Uncharacterized protein (LOC100807439), Glycine max [I1KSD7]

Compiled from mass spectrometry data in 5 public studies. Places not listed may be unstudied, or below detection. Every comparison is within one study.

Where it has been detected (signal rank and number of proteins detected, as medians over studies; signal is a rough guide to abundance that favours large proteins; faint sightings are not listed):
radicle | #280 of 3100 (1 study)
leaf | #240 of 1900 (3 studies, 210 to 940)
root | #470 of 5500 (1 study)